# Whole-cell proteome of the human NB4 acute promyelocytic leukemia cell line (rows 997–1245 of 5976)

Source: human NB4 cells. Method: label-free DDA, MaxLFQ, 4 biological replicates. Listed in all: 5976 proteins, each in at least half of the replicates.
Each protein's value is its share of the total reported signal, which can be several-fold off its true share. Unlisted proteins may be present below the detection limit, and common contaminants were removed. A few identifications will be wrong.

| Rank | Gene | Protein id | Protein | Abundance (ppm) | Detected in |
| --- | --- | --- | --- | --- | --- |
| 997 | DNAJC7 | Q99615 | DnaJ homolog subfamily C member 7 | 180 | 4/4 |
| 998 | UBE2D3/UBE2D2 | P61077 | Ubiquitin-conjugating enzyme E2 D3 | 180 | 4/4 |
| 999 | UMPS | P11172 | Uridine 5'-monophosphate synthase | 180 | 4/4 |
| 1000 | NANS | Q9NR45 | N-acetylneuraminate-9-phosphate synthase | 180 | 4/4 |
| 1001 | DIS3 | Q9Y2L1 | Exosome complex exonuclease RRP44 | 180 | 4/4 |
| 1002 | PSMD9 | O00233 | 26S proteasome non-ATPase regulatory subunit 9 | 170 | 4/4 |
| 1003 | SUCLG1 | P53597 | Succinate--CoA ligase [ADP/GDP-forming] subunit alpha, mitochondrial | 170 | 4/4 |
| 1004 | ANP32E | Q9BTT0 | Acidic leucine-rich nuclear phosphoprotein 32 family member E | 170 | 4/4 |
| 1005 | UBL5 | Q9BZL1 | Ubiquitin-like protein 5 | 170 | 4/4 |
| 1006 | DDX42 | Q86XP3 | ATP-dependent RNA helicase DDX42 | 170 | 4/4 |
| 1007 | NUP50 | Q9UKX7 | Nuclear pore complex protein Nup50 | 170 | 4/4 |
| 1008 | CNDP2 | Q96KP4 | Cytosolic non-specific dipeptidase | 170 | 4/4 |
| 1009 | XPOT | O43592 | Exportin-T | 170 | 4/4 |
| 1010 | EBNA1BP2 | Q99848 | Probable rRNA-processing protein EBP2 | 170 | 4/4 |
| 1011 | H1-10 | Q92522 | Histone H1.10 | 170 | 4/4 |
| 1012 | AP2B1 | P63010 | AP-2 complex subunit beta | 170 | 4/4 |
| 1013 | RAB5C | P51148 | Ras-related protein Rab-5C | 170 | 4/4 |
| 1014 | TCEA1 | P23193 | Transcription elongation factor A protein 1 | 170 | 4/4 |
| 1015 | CLINT1 | Q14677 | Clathrin interactor 1 | 170 | 4/4 |
| 1016 | HAT1 | O14929 | Histone acetyltransferase type B catalytic subunit | 170 | 4/4 |
| 1017 | METAP2 | P50579 | Methionine aminopeptidase 2 | 170 | 4/4 |
| 1018 | CUL1 | Q13616 | Cullin-1 | 170 | 4/4 |
| 1019 | ZFR | Q96KR1 | Zinc finger RNA-binding protein | 170 | 4/4 |
| 1020 | IDE | P14735 | Insulin-degrading enzyme | 170 | 4/4 |
| 1021 | CLUH | O75153 | Clustered mitochondria protein homolog | 170 | 4/4 |
| 1022 | GRN | P28799 | Progranulin | 170 | 4/4 |
| 1023 | AFG3L2 | Q9Y4W6 | Mitochondrial inner membrane m-AAA protease component AFG3L2 | 170 | 4/4 |
| 1024 | XPNPEP1 | Q9NQW7 | Xaa-Pro aminopeptidase 1 | 170 | 4/4 |
| 1025 | EIF3K | Q9UBQ5 | Eukaryotic translation initiation factor 3 subunit K | 170 | 4/4 |
| 1026 | RBM3 | P98179 | RNA-binding protein 3 | 170 | 4/4 |
| 1027 | NME1 | P15531 | Nucleoside diphosphate kinase A | 170 | 4/4 |
| 1028 | ALDH9A1 | P49189 | 4-trimethylaminobutyraldehyde dehydrogenase | 170 | 4/4 |
| 1029 | PSMB2 | P49721 | Proteasome subunit beta type-2 | 170 | 4/4 |
| 1030 | RAB8A | P61006 | Ras-related protein Rab-8A | 170 | 4/4 |
| 1031 | RNPEP | Q9H4A4 | Aminopeptidase B | 170 | 4/4 |
| 1032 | EWSR1 | Q01844 | RNA-binding protein EWS | 170 | 4/4 |
| 1033 | PMPCB | O75439 | Mitochondrial-processing peptidase subunit beta | 170 | 4/4 |
| 1034 | PCM1 | Q15154 | Pericentriolar material 1 protein | 170 | 4/4 |
| 1035 | VPS29 | Q9UBQ0 | Vacuolar protein sorting-associated protein 29 | 170 | 4/4 |
| 1036 | AK3 | Q9UIJ7 | GTP:AMP phosphotransferase AK3, mitochondrial | 170 | 4/4 |
| 1037 | ELAC2 | Q9BQ52 | Zinc phosphodiesterase ELAC protein 2 | 160 | 4/4 |
| 1038 | RAB35 | Q15286 | Ras-related protein Rab-35 | 160 | 4/4 |
| 1039 | SNRNP40 | Q96DI7 | U5 small nuclear ribonucleoprotein 40 kDa protein | 160 | 4/4 |
| 1040 | GMEB2 | Q9UKD1 | Glucocorticoid modulatory element-binding protein 2 | 160 | 4/4 |
| 1041 | PFDN6 | O15212 | Prefoldin subunit 6 | 160 | 4/4 |
| 1042 | SRPRB | Q9Y5M8 | Signal recognition particle receptor subunit beta | 160 | 4/4 |
| 1043 | TMEM33 | P57088 | Transmembrane protein 33 | 160 | 4/4 |
| 1044 | POLD1 | P28340 | DNA polymerase delta catalytic subunit | 160 | 4/4 |
| 1045 | DCTPP1 | Q9H773 | dCTP pyrophosphatase 1 | 160 | 4/4 |
| 1046 | CUL4A | Q13619 | Cullin-4A | 160 | 4/4 |
| 1047 | DNAJB11 | Q9UBS4 | DnaJ homolog subfamily B member 11 | 160 | 4/4 |
| 1048 | PDCD5 | O14737 | Programmed cell death protein 5 | 160 | 4/4 |
| 1049 | CA2 | P00918 | Carbonic anhydrase 2 | 160 | 4/4 |
| 1050 | DLST | P36957 | Dihydrolipoyllysine-residue succinyltransferase component of 2-oxoglutarate dehydrogenase complex, mitochondrial | 160 | 4/4 |
| 1051 | VPS4B | O75351 | Vacuolar protein sorting-associated protein 4B | 160 | 4/4 |
| 1052 | GFM1 | Q96RP9 | Elongation factor G, mitochondrial | 160 | 4/4 |
| 1053 | HSD17B4 | P51659 | Peroxisomal multifunctional enzyme type 2 | 160 | 4/4 |
| 1054 | NPM3 | O75607 | Nucleoplasmin-3 | 160 | 4/4 |
| 1055 | TRMT10C | Q7L0Y3 | tRNA methyltransferase 10 homolog C | 160 | 4/4 |
| 1056 | PPIF | P30405 | Peptidyl-prolyl cis-trans isomerase F, mitochondrial | 160 | 4/4 |
| 1057 | ARHGEF6 | Q15052 | Rho guanine nucleotide exchange factor 6 | 160 | 4/4 |
| 1058 | ELOB | Q15370 | Elongin-B | 160 | 4/4 |
| 1059 | DNAJC9 | Q8WXX5 | DnaJ homolog subfamily C member 9 | 160 | 4/4 |
| 1060 | WDR43 | Q15061 | WD repeat-containing protein 43 | 160 | 4/4 |
| 1061 | XAB2 | Q9HCS7 | Pre-mRNA-splicing factor SYF1 | 160 | 4/4 |
| 1062 | MBNL1 | Q9NR56 | Muscleblind-like protein 1 | 160 | 4/4 |
| 1063 | CHMP4B | Q9H444 | Charged multivesicular body protein 4b | 160 | 4/4 |
| 1064 | PPP6R3 | Q5H9R7 | Serine/threonine-protein phosphatase 6 regulatory subunit 3 | 160 | 4/4 |
| 1065 | CNPY3 | Q9BT09 | Protein canopy homolog 3 | 160 | 4/4 |
| 1066 | KRI1 | Q8N9T8 | Protein KRI1 homolog | 160 | 4/4 |
| 1067 | MTCH2 | Q9Y6C9 | Mitochondrial carrier homolog 2 | 160 | 4/4 |
| 1068 | GLG1 | Q92896 | Golgi apparatus protein 1 | 160 | 4/4 |
| 1069 | STK10 | O94804 | Serine/threonine-protein kinase 10 | 160 | 4/4 |
| 1070 | UTP20 | O75691 | Small subunit processome component 20 homolog | 160 | 4/4 |
| 1071 | RPA2 | P15927 | Replication protein A 32 kDa subunit | 160 | 4/4 |
| 1072 | JPT1 | Q9UK76 | Jupiter microtubule associated homolog 1 | 160 | 4/4 |
| 1073 | SNRPG/SNRPGP15 | P62308 | Small nuclear ribonucleoprotein G | 160 | 4/4 |
| 1074 | BAG2 | O95816 | BAG family molecular chaperone regulator 2 | 160 | 4/4 |
| 1075 | TOMM40 | O96008 | Mitochondrial import receptor subunit TOM40 homolog | 160 | 4/4 |
| 1076 | TAF15 | Q92804 | TATA-binding protein-associated factor 2N | 160 | 4/4 |
| 1077 | SMS | P52788 | Spermine synthase | 160 | 4/4 |
| 1078 | TIAL1 | Q01085 | Nucleolysin TIAR | 160 | 4/4 |
| 1079 | HADH | Q16836 | Hydroxyacyl-coenzyme A dehydrogenase, mitochondrial | 160 | 4/4 |
| 1080 | RPL36AL | Q969Q0 | Ribosomal protein eL42-like | 160 | 4/4 |
| 1081 | STXBP2 | Q15833 | Syntaxin-binding protein 2 | 160 | 4/4 |
| 1082 | TMOD3 | Q9NYL9 | Tropomodulin-3 | 160 | 4/4 |
| 1083 | USP10 | Q14694 | Ubiquitin carboxyl-terminal hydrolase 10 | 160 | 4/4 |
| 1084 | CAPNS1 | P04632 | Calpain small subunit 1 | 160 | 4/4 |
| 1085 | RFC5 | P40937 | Replication factor C subunit 5 | 160 | 4/4 |
| 1086 | NCBP1 | Q09161 | Nuclear cap-binding protein subunit 1 | 160 | 4/4 |
| 1087 | OXSR1 | O95747 | Serine/threonine-protein kinase OSR1 | 160 | 4/4 |
| 1088 | PACSIN2 | Q9UNF0 | Protein kinase C and casein kinase substrate in neurons protein 2 | 150 | 4/4 |
| 1089 | ITPA | Q9BY32 | Inosine triphosphate pyrophosphatase | 150 | 4/4 |
| 1090 | PLCG2 | P16885 | 1-phosphatidylinositol 4,5-bisphosphate phosphodiesterase gamma-2 | 150 | 4/4 |
| 1091 | SRSF11 | Q05519 | Serine/arginine-rich splicing factor 11 | 150 | 4/4 |
| 1092 | SLTM | Q9NWH9 | SAFB-like transcription modulator | 150 | 4/4 |
| 1093 | SUPT5H | O00267 | Transcription elongation factor SPT5 | 150 | 4/4 |
| 1094 | SH3BGRL | O75368 | Adapter SH3BGRL | 150 | 4/4 |
| 1095 | GNG5 | P63218 | Guanine nucleotide-binding protein G(I)/G(S)/G(O) subunit gamma-5 | 150 | 4/4 |
| 1096 | MMS19 | Q96T76 | MMS19 nucleotide excision repair protein homolog | 150 | 4/4 |
| 1097 | GSS | P48637 | Glutathione synthetase | 150 | 4/4 |
| 1098 | KDM1A | O60341 | Lysine-specific histone demethylase 1A | 150 | 4/4 |
| 1099 | COPS2 | P61201 | COP9 signalosome complex subunit 2 | 150 | 4/4 |
| 1100 | PITPNB | P48739 | Phosphatidylinositol transfer protein beta isoform | 150 | 4/4 |
| 1101 | EIF2B1 | Q14232 | Translation initiation factor eIF2B subunit alpha | 150 | 4/4 |
| 1102 | PSMD4 | P55036 | 26S proteasome non-ATPase regulatory subunit 4 | 150 | 4/4 |
| 1103 | TUBG1/TUBG2 | P23258 | Tubulin gamma-1 chain | 150 | 4/4 |
| 1104 | SCCPDH | Q8NBX0 | Saccharopine dehydrogenase-like oxidoreductase | 150 | 4/4 |
| 1105 | HVCN1 | Q96D96 | Voltage-gated hydrogen channel 1 | 150 | 4/4 |
| 1106 | DDX23 | Q9BUQ8 | Probable ATP-dependent RNA helicase DDX23 | 150 | 4/4 |
| 1107 | SF3B5 | Q9BWJ5 | Splicing factor 3B subunit 5 | 150 | 4/4 |
| 1108 | DNAJB1 | P25685 | DnaJ homolog subfamily B member 1 | 150 | 4/4 |
| 1109 | ATP6V1B2 | P21281 | V-type proton ATPase subunit B, brain isoform | 150 | 4/4 |
| 1110 | NUP107 | P57740 | Nuclear pore complex protein Nup107 | 150 | 4/4 |
| 1111 | ACAD9 | Q9H845 | Complex I assembly factor ACAD9, mitochondrial | 150 | 4/4 |
| 1112 | SRRM1 | Q8IYB3 | Serine/arginine repetitive matrix protein 1 | 150 | 4/4 |
| 1113 | THOP1 | P52888 | Thimet oligopeptidase | 150 | 4/4 |
| 1114 | PFDN5 | Q99471 | Prefoldin subunit 5 | 150 | 4/4 |
| 1115 | PSPH | P78330 | Phosphoserine phosphatase | 150 | 4/4 |
| 1116 | ARL8B | Q9NVJ2 | ADP-ribosylation factor-like protein 8B | 150 | 4/4 |
| 1117 | PRMT5 | O14744 | Protein arginine N-methyltransferase 5 | 150 | 4/4 |
| 1118 | SEC63 | Q9UGP8 | Translocation protein SEC63 homolog | 150 | 4/4 |
| 1119 | MAD1L1 | Q9Y6D9 | Mitotic spindle assembly checkpoint protein MAD1 | 150 | 4/4 |
| 1120 | TMEM43 | Q9BTV4 | Transmembrane protein 43 | 150 | 4/4 |
| 1121 | SRCAP | Q6ZRS2 | Helicase SRCAP | 150 | 4/4 |
| 1122 | DTYMK | P23919 | Thymidylate kinase | 150 | 4/4 |
| 1123 | UBA6 | A0AVT1 | Ubiquitin-like modifier-activating enzyme 6 | 150 | 4/4 |
| 1124 | MIA3 | Q5JRA6 | Transport and Golgi organization protein 1 homolog | 150 | 4/4 |
| 1125 | USP39 | Q53GS9 | Ubiquitin carboxyl-terminal hydrolase 39 | 150 | 4/4 |
| 1126 | RBM10 | P98175 | RNA-binding protein 10 | 150 | 4/4 |
| 1127 | KPNA4 | O00629 | Importin subunit alpha-3 | 150 | 4/4 |
| 1128 | HARS1 | P12081 | Histidine--tRNA ligase, cytoplasmic | 150 | 4/4 |
| 1129 | ERLIN2 | O94905 | Erlin-2 | 150 | 4/4 |
| 1130 | GNAS | P63092 | Guanine nucleotide-binding protein G(s) subunit alpha isoforms short | 150 | 4/4 |
| 1131 | RFC4 | P35249 | Replication factor C subunit 4 | 150 | 4/4 |
| 1132 | LUC7L3 | O95232 | Luc7-like protein 3 | 150 | 4/4 |
| 1133 | CELF2 | O95319 | CUGBP Elav-like family member 2 | 150 | 4/4 |
| 1134 | SLC16A3 | O15427 | Monocarboxylate transporter 4 | 150 | 4/4 |
| 1135 | DYNC1LI1 | Q9Y6G9 | Cytoplasmic dynein 1 light intermediate chain 1 | 150 | 4/4 |
| 1136 | UCHL5 | Q5LJA5 | Ubiquitin carboxyl-terminal hydrolase | 150 | 4/4 |
| 1137 | CHERP | Q8IWX8 | Calcium homeostasis endoplasmic reticulum protein | 150 | 4/4 |
| 1138 | IKZF1 | Q13422 | DNA-binding protein Ikaros | 150 | 4/4 |
| 1139 | PPID | Q08752 | Peptidyl-prolyl cis-trans isomerase D | 140 | 4/4 |
| 1140 | EXOC4 | Q96A65 | Exocyst complex component 4 | 140 | 4/4 |
| 1141 | KCNAB2 | Q13303 | Voltage-gated potassium channel subunit beta-2 | 140 | 4/4 |
| 1142 | ILKAP | Q9H0C8 | Integrin-linked kinase-associated serine/threonine phosphatase 2C | 140 | 4/4 |
| 1143 | RFC2 | P35250 | Replication factor C subunit 2 | 140 | 4/4 |
| 1144 | DDT/DDTL | P30046 | D-dopachrome decarboxylase | 140 | 4/4 |
| 1145 | SRP54 | P61011 | Signal recognition particle subunit SRP54 | 140 | 4/4 |
| 1146 | PPA2 | Q9H2U2 | Inorganic pyrophosphatase 2, mitochondrial | 140 | 4/4 |
| 1147 | SARS1 | P49591 | Serine--tRNA ligase, cytoplasmic | 140 | 4/4 |
| 1148 | BTF3L4 | Q96K17 | Transcription factor BTF3 homolog 4 | 140 | 4/4 |
| 1149 | WDR12 | Q9GZL7 | Ribosome biogenesis protein WDR12 | 140 | 4/4 |
| 1150 | CMPK1 | P30085 | UMP-CMP kinase | 140 | 4/4 |
| 1151 | COPS4 | Q9BT78 | COP9 signalosome complex subunit 4 | 140 | 4/4 |
| 1152 | SAMM50 | Q9Y512 | Sorting and assembly machinery component 50 homolog | 140 | 4/4 |
| 1153 | PPP1R12A | O14974 | Protein phosphatase 1 regulatory subunit 12A | 140 | 4/4 |
| 1154 | IRF2BP1 | Q8IU81 | Interferon regulatory factor 2-binding protein 1 | 140 | 4/4 |
| 1155 | MYO18A | Q92614 | Unconventional myosin-XVIIIa | 140 | 4/4 |
| 1156 | CSNK2B | P67870 | Casein kinase II subunit beta | 140 | 4/4 |
| 1157 | COPS3 | Q9UNS2 | COP9 signalosome complex subunit 3 | 140 | 4/4 |
| 1158 | VASP | P50552 | Vasodilator-stimulated phosphoprotein | 140 | 4/4 |
| 1159 | PHF5A | Q7RTV0 | PHD finger-like domain-containing protein 5A | 140 | 4/4 |
| 1160 | NUP62 | P37198 | Nuclear pore glycoprotein p62 | 140 | 4/4 |
| 1161 | SH3KBP1 | Q96B97 | SH3 domain-containing kinase-binding protein 1 | 140 | 4/4 |
| 1162 | YY1 | P25490 | Transcriptional repressor protein YY1 | 140 | 4/4 |
| 1163 | KPNA1 | P52294 | Importin subunit alpha-5 | 140 | 4/4 |
| 1164 | DPY30 | Q9C005 | Protein dpy-30 homolog | 140 | 4/4 |
| 1165 | HSPA6 | P17066 | Heat shock 70 kDa protein 6 | 140 | 2/4 |
| 1166 | PFKP | Q01813 | ATP-dependent 6-phosphofructokinase, platelet type | 140 | 4/4 |
| 1167 | ADI1 | Q9BV57 | Acireductone dioxygenase | 140 | 4/4 |
| 1168 | CPSF7 | Q8N684 | Cleavage and polyadenylation specificity factor subunit 7 | 140 | 4/4 |
| 1169 | BIN2 | Q9UBW5 | Bridging integrator 2 | 140 | 4/4 |
| 1170 | TBCB | Q99426 | Tubulin-folding cofactor B | 140 | 4/4 |
| 1171 | COMMD2 | Q86X83 | COMM domain-containing protein 2 | 140 | 4/4 |
| 1172 | GNB4 | Q9HAV0 | Guanine nucleotide-binding protein subunit beta-4 | 140 | 4/4 |
| 1173 | NUP54 | Q7Z3B4 | Nucleoporin p54 | 140 | 4/4 |
| 1174 | FMNL1 | O95466 | Formin-like protein 1 | 140 | 4/4 |
| 1175 | TBL3 | Q12788 | Transducin beta-like protein 3 | 140 | 4/4 |
| 1176 | MRTO4 | Q9UKD2 | mRNA turnover protein 4 homolog | 140 | 4/4 |
| 1177 | CEBPZ | Q03701 | CCAAT/enhancer-binding protein zeta | 140 | 4/4 |
| 1178 | H1-4 | P10412 | Histone H1.4 | 140 | 4/4 |
| 1179 | FDPS | P14324 | Farnesyl pyrophosphate synthase | 140 | 4/4 |
| 1180 | SEC24C | P53992 | Protein transport protein Sec24C | 140 | 4/4 |
| 1181 | NIPSNAP2 | O75323 | Protein NipSnap homolog 2 | 140 | 4/4 |
| 1182 | STAT3 | P40763 | Signal transducer and activator of transcription 3 | 140 | 4/4 |
| 1183 | CBFB | Q13951 | Core-binding factor subunit beta | 140 | 4/4 |
| 1184 | TSFM | P43897 | Elongation factor Ts, mitochondrial | 140 | 4/4 |
| 1185 | CRYZ | Q08257 | Quinone oxidoreductase | 140 | 4/4 |
| 1186 | RCN1 | Q15293 | Reticulocalbin-1 | 140 | 4/4 |
| 1187 | SYK | P43405 | Tyrosine-protein kinase SYK | 140 | 4/4 |
| 1188 | WDR11 | Q9BZH6 | WD repeat-containing protein 11 | 140 | 4/4 |
| 1189 | WBP11 | Q9Y2W2 | WW domain-binding protein 11 | 140 | 4/4 |
| 1190 | TOMM34 | Q15785 | Mitochondrial import receptor subunit TOM34 | 130 | 4/4 |
| 1191 | ELOC | Q15369 | Elongin-C | 130 | 4/4 |
| 1192 | EMD | P50402 | Emerin | 130 | 4/4 |
| 1193 | LIG3 | P49916 | DNA ligase 3 | 130 | 4/4 |
| 1194 | NIT2 | Q9NQR4 | Omega-amidase NIT2 | 130 | 4/4 |
| 1195 | PGLS | O95336 | 6-phosphogluconolactonase | 130 | 4/4 |
| 1196 | PSMD8 | P48556 | 26S proteasome non-ATPase regulatory subunit 8 | 130 | 4/4 |
| 1197 | FANCI | Q9NVI1 | Fanconi anemia group I protein | 130 | 4/4 |
| 1198 | PUS1 | Q9Y606 | Pseudouridylate synthase 1 homolog | 130 | 4/4 |
| 1199 | ETF1 | P62495 | Eukaryotic peptide chain release factor subunit 1 | 130 | 4/4 |
| 1200 | SSR1 | P43307 | Translocon-associated protein subunit alpha | 130 | 4/4 |
| 1201 | CAB39 | Q9Y376 | Calcium-binding protein 39 | 130 | 4/4 |
| 1202 | SEC13 | P55735 | Protein SEC13 homolog | 130 | 4/4 |
| 1203 | PSMB5 | P28074 | Proteasome subunit beta type-5 | 130 | 4/4 |
| 1204 | TMA7 | Q9Y2S6 | Translation machinery-associated protein 7 | 130 | 4/4 |
| 1205 | TBL1XR1 | Q9BZK7 | F-box-like/WD repeat-containing protein TBL1XR1 | 130 | 4/4 |
| 1206 | MOB1A | Q9H8S9 | MOB kinase activator 1A | 130 | 4/4 |
| 1207 | SAR1A | Q9NR31 | Small COPII coat GTPase SAR1A | 130 | 4/4 |
| 1208 | ACTBL2 | Q562R1 | Beta-actin-like protein 2 | 130 | 3/4 |
| 1209 | RB1 | P06400 | Retinoblastoma-associated protein | 130 | 4/4 |
| 1210 | OGT | O15294 | UDP-N-acetylglucosamine--peptide N-acetylglucosaminyltransferase 110 kDa subunit | 130 | 4/4 |
| 1211 | SF3A2 | Q15428 | Splicing factor 3A subunit 2 | 130 | 4/4 |
| 1212 | AQR | O60306 | RNA helicase aquarius | 130 | 4/4 |
| 1213 | CYC1 | P08574 | Cytochrome c1, heme protein, mitochondrial | 130 | 4/4 |
| 1214 | SLC25A13 | Q9UJS0 | Electrogenic aspartate/glutamate antiporter SLC25A13, mitochondrial | 130 | 4/4 |
| 1215 | SNRPB/SNRPN | P14678 | Small nuclear ribonucleoprotein-associated proteins B and B' | 130 | 4/4 |
| 1216 | IDH3B | O43837 | Isocitrate dehydrogenase [NAD] subunit beta, mitochondrial | 130 | 4/4 |
| 1217 | TOMM20 | Q15388 | Mitochondrial import receptor subunit TOM20 homolog | 130 | 4/4 |
| 1218 | TXNDC17 | Q9BRA2 | Thioredoxin domain-containing protein 17 | 130 | 4/4 |
| 1219 | TYMS | P04818 | Thymidylate synthase | 130 | 4/4 |
| 1220 | GSR | P00390 | Glutathione reductase, mitochondrial | 130 | 4/4 |
| 1221 | SNX1 | Q13596 | Sorting nexin-1 | 130 | 4/4 |
| 1222 | HSD17B11 | Q8NBQ5 | Estradiol 17-beta-dehydrogenase 11 | 130 | 4/4 |
| 1223 | CUL3 | Q13618 | Cullin-3 | 130 | 4/4 |
| 1224 | NKRF | O15226 | NF-kappa-B-repressing factor | 130 | 4/4 |
| 1225 | PPAT | Q06203 | Amidophosphoribosyltransferase | 130 | 4/4 |
| 1226 | RRM2 | P31350 | Ribonucleoside-diphosphate reductase subunit M2 | 130 | 4/4 |
| 1227 | LSM8 | O95777 | U6 snRNA-associated Sm-like protein LSm8 | 130 | 4/4 |
| 1228 | DCPS | Q96C86 | m7GpppX diphosphatase | 130 | 4/4 |
| 1229 | GEMIN5 | Q8TEQ6 | Gem-associated protein 5 | 130 | 4/4 |
| 1230 | PFDN2 | Q9UHV9 | Prefoldin subunit 2 | 130 | 4/4 |
| 1231 | UQCRFS1/UQCRFS1P1 | P47985 | Cytochrome b-c1 complex subunit Rieske, mitochondrial | 130 | 4/4 |
| 1232 | NMT1 | P30419 | Glycylpeptide N-tetradecanoyltransferase 1 | 130 | 4/4 |
| 1233 | ACSL1 | P33121 | Long-chain-fatty-acid--CoA ligase 1 | 130 | 4/4 |
| 1234 | PLOD1 | Q02809 | Procollagen-lysine,2-oxoglutarate 5-dioxygenase 1 | 130 | 4/4 |
| 1235 | DDX24 | Q9GZR7 | ATP-dependent RNA helicase DDX24 | 130 | 4/4 |
| 1236 | SLK | Q9H2G2 | STE20-like serine/threonine-protein kinase | 130 | 4/4 |
| 1237 | UHRF1 | Q96T88 | E3 ubiquitin-protein ligase UHRF1 | 130 | 4/4 |
| 1238 | BOD1L1 | Q8NFC6 | Biorientation of chromosomes in cell division protein 1-like 1 | 130 | 4/4 |
| 1239 | SNW1 | Q13573 | SNW domain-containing protein 1 | 130 | 4/4 |
| 1240 | POLDIP3 | Q9BY77 | Polymerase delta-interacting protein 3 | 130 | 4/4 |
| 1241 | IGF2BP2 | Q9Y6M1 | Insulin-like growth factor 2 mRNA-binding protein 2 | 130 | 4/4 |
| 1242 | GOLGB1 | Q14789 | Golgin subfamily B member 1 | 130 | 4/4 |
| 1243 | NCAPG | Q9BPX3 | Condensin complex subunit 3 | 130 | 4/4 |
| 1244 | GIGYF2 | Q6Y7W6 | GRB10-interacting GYF protein 2 | 130 | 4/4 |
| 1245 | CYRIB | Q9NUQ9 | CYFIP-related Rac1 interactor B | 130 | 4/4 |